Title: Protein content of cultured human T-cell acute lymphoblastic leukemia cells (rows 1–233 of 2101)

Cultured human T-cell acute lymphoblastic leukemia (T-ALL) cells from an isogenic model were lysed and digested for label-free proteomics. The model compares cells with and without EZH2, the enzymatic core of polycomb repressive complex 2 (PRC2), which silences genes by methylating histone H3 on lysine 27. The study links PRC2 loss to lower WNT-dependent protein stabilization and to resistance to asparaginase, a standard T-ALL drug. This page pools all conditions of the experiment, because the deposited files do not say which sample belongs to which condition.

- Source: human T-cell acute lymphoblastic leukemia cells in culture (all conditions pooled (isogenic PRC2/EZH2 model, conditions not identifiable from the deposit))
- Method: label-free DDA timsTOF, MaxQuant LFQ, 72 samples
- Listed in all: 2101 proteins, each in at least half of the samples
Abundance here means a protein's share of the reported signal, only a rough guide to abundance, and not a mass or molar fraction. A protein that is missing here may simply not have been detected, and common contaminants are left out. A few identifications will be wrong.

- H2BC12/H2BC12L | 3.3%
- HNRNPA1 | 1.6%
- ACTB/ACTG1 | 1.6%
- H3C1/H3-4/H3-5 | 1.5%
- H2AC14/H2AC12/H2AJ/… | 1.5%
- TUBA1B/TUBA4A | 1.5%
- CALR | 1.1%
- TUBB4B | 1.1%
- HSPA8 | 1%
- NPM1 | 0.97%
- H4C1 | 0.89%
- H2BC11 | 0.82%, seen in 71 of 72
- H2AC6 | 0.8%
- H1-2 | 0.7%
- TMSB4X | 0.65%
- GNB1 | 0.63%
- EEF2 | 0.62%
- HNRNPA2B1 | 0.61%
- PPIA | 0.61%
- RPSA | 0.59%
- HSP90AA1 | 0.58%
- HMGB1/HMGB1P1 | 0.57%
- ABRACL | 0.51%, seen in 70 of 72
- SRSF3 | 0.5%
- HSPD1 | 0.49%
- LDHA | 0.47%
- PTMA | 0.46%
- HNRNPU | 0.45%
- NCL | 0.43%
- HNRNPK | 0.43%
- PKM | 0.39%
- EIF4A1 | 0.39%
- PRDX1 | 0.39%
- H1-5 | 0.38%
- SNRPF | 0.37%
- ATP5F1B | 0.37%
- HINT1 | 0.37%
- GAPDH | 0.37%
- SNRPD2 | 0.36%
- HSP90B1 | 0.34%
- SNRPD1 | 0.34%
- YBX1 | 0.34%
- VIM | 0.34%
- PGK1 | 0.34%
- HNRNPC | 0.33%
- HMGB2 | 0.33%
- ERH | 0.33%
- ALDOA | 0.32%
- HNRNPD | 0.31%
- LDHB | 0.3%
- CUL4B | 0.29%, seen in 70 of 72
- HSP90AB1 | 0.29%
- RNPS1 | 0.29%
- HNRNPL | 0.29%
- RPL4 | 0.28%
- MDH2 | 0.27%
- HNRNPA3 | 0.27%
- VCPIP1 | 0.26%, seen in 66 of 72
- STMN1 | 0.26%
- RPS8 | 0.26%, seen in 71 of 72
- HMGA1 | 0.26%, seen in 61 of 72
- RPS12 | 0.25%
- MACROH2A1 | 0.25%, seen in 64 of 72
- EIF2S1 | 0.25%
- YWHAE | 0.25%
- CALM3/CALM2/CALM1 | 0.25%
- CORO1A | 0.24%
- TRA2B | 0.24%
- MYH9 | 0.24%
- GNB2 | 0.24%, seen in 60 of 72
- PRPF19 | 0.24%
- HNRNPF | 0.24%
- MCM7 | 0.23%
- OSBPL3 | 0.23%, seen in 66 of 72
- PRDX2 | 0.23%
- ANXA6 | 0.22%
- HNRNPH1 | 0.22%
- TUBB | 0.22%
- H2AZ2/H2AZ1 | 0.21%, seen in 70 of 72
- PFN1 | 0.21%
- SOD1 | 0.21%
- SPTAN1 | 0.21%
- TPM3 | 0.21%
- IDH2 | 0.21%
- NME2 | 0.21%
- SRSF7 | 0.2%
- SFPQ | 0.2%
- HSPE1 | 0.2%
- YWHAB | 0.2%
- LMNB1 | 0.2%
- RBMX/RBMXL1 | 0.19%
- XRCC6 | 0.19%
- H1-4 | 0.19%, seen in 71 of 72
- SEPTIN1 | 0.19%
- NONO | 0.19%
- SNRPB/SNRPN | 0.19%
- H1-10 | 0.19%
- HNRNPDL | 0.18%
- LCP1 | 0.18%
- ALYREF | 0.18%
- RPS28 | 0.18%
- SF3A3 | 0.18%
- RACK1 | 0.18%
- PDCD5 | 0.18%, seen in 71 of 72
- TRIM28 | 0.17%
- RAN | 0.17%
- HMGN1 | 0.17%
- ILF3 | 0.17%
- PDIA3 | 0.17%
- ARHGDIB | 0.17%
- FUS | 0.17%
- RPL18 | 0.17%
- RPL7 | 0.17%, seen in 71 of 72
- PARK7 | 0.17%
- EEF1B2 | 0.17%
- RPL15 | 0.16%, seen in 69 of 72
- CALU | 0.16%, seen in 71 of 72
- HMGN2 | 0.16%
- ANP32A | 0.16%
- HNRNPA0 | 0.16%
- PDIA6 | 0.16%
- DBN1 | 0.15%
- PGD | 0.15%
- RPS7 | 0.15%
- RPLP2 | 0.15%
- MCM6 | 0.15%
- SNRNP200 | 0.15%
- SNU13 | 0.15%
- ATP5F1A | 0.15%
- SRSF1 | 0.15%
- SLC25A11 | 0.15%, seen in 56 of 72
- YWHAZ | 0.15%
- ILF2 | 0.15%
- HNRNPAB | 0.15%
- MTPN | 0.15%
- COX4I1 | 0.15%, seen in 61 of 72
- STOML2 | 0.14%, seen in 71 of 72
- PA2G4 | 0.14%
- PRDX6 | 0.14%
- SRSF2 | 0.14%
- TUBB8 | 0.14%
- RBM8A | 0.14%
- HSP90AB2P | 0.14%
- ENO1 | 0.14%
- RPL30 | 0.14%
- SND1 | 0.14%
- DDX39B | 0.14%
- HNRNPH3 | 0.14%
- BCLAF1 | 0.14%
- GANAB | 0.13%
- DDX17 | 0.13%
- TXNDC5 | 0.13%
- HSPA5 | 0.13%
- TBCA | 0.13%
- MSN | 0.13%
- VDAC1 | 0.13%, seen in 54 of 72
- TUFM | 0.13%
- SUPT16H | 0.13%
- HNRNPM | 0.13%
- CCT2 | 0.13%
- RPL7A | 0.13%, seen in 71 of 72
- CANX | 0.13%, seen in 70 of 72
- GSTP1 | 0.12%
- MATR3 | 0.12%
- HSPA9 | 0.12%
- CBX3 | 0.12%
- THOC2 | 0.12%
- PTGES3 | 0.12%
- EEF1A1/EEF1A1P5/EEF1A2 | 0.12%
- DDX3X/DDX3Y | 0.12%
- CLTCL1 | 0.12%, seen in 66 of 72
- CFL1 | 0.12%
- CACTIN | 0.12%, seen in 70 of 72
- ARPC4 | 0.12%, seen in 71 of 72
- VCP | 0.12%, seen in 71 of 72
- TCP1 | 0.12%
- BCAS2 | 0.12%
- RPS4X | 0.11%
- SLC3A2 | 0.11%
- RALY | 0.11%
- HADH | 0.11%
- PAICS | 0.11%
- DLD | 0.11%
- PPA1 | 0.11%
- RCC2 | 0.11%
- RPL27 | 0.11%
- RPS10 | 0.11%
- KHSRP | 0.11%
- NOLC1 | 0.11%
- SPTBN1 | 0.11%
- CACYBP | 0.11%
- RPS11 | 0.11%
- RTN4 | 0.11%, seen in 67 of 72
- FBL | 0.11%
- RBBP4 | 0.11%
- YWHAQ | 0.11%
- HAS1 | 0.11%, seen in 62 of 72
- YWHAH | 0.1%
- ELAVL1 | 0.1%
- ACIN1 | 0.1%
- EEF1D | 0.1%
- COPE | 0.1%
- RPS13 | 0.1%, seen in 71 of 72
- RPL3 | 0.1%, seen in 68 of 72
- CHD1 | 0.1%, seen in 68 of 72
- RPS21 | 0.1%
- XRCC5 | 0.1%
- IMPDH2 | 0.1%
- SF3B2 | 0.1%
- RPL8 | 0.099%, seen in 70 of 72
- SRSF10 | 0.099%
- ANXA2/ANXA2P2 | 0.099%
- DDX50 | 0.098%
- MYH10 | 0.097%
- DIAPH1 | 0.095%, seen in 70 of 72
- PHB2 | 0.095%, seen in 66 of 72
- PRKAR1A | 0.095%, seen in 71 of 72
- STIP1 | 0.095%
- THRAP3 | 0.095%
- PAFAH1B3 | 0.094%
- ARF1/ARF3 | 0.094%
- RPL10A | 0.094%
- LUC7L3 | 0.094%
- HNRNPR | 0.094%
- TPT1 | 0.093%
- VDAC2 | 0.093%, seen in 57 of 72
- CCT6A | 0.093%
- SUB1 | 0.093%, seen in 66 of 72
- SYNCRIP | 0.093%
- TAF15 | 0.093%
- TUBB4A | 0.093%, seen in 71 of 72
- ANP32B | 0.093%
- CCT8 | 0.092%

Histones, tubulins, cytoplasmic actin and heterogeneous nuclear ribonucleoproteins dominate the top of the list, together with nucleophosmin, nucleolin and snRNP core proteins, as expected for rapidly dividing lymphoid cells with a large nucleus. Glycolytic enzymes such as LDHA, PKM, GAPDH, PGK1 and ALDOA are prominent, and so are the small nuclear proteins prothymosin alpha, HMGB1 and HMGB2. Values are shares of the total protein signal, not absolute amounts. They mix cells with and without EZH2 and any other treatments in the study, so they describe the cell model as a whole rather than one condition.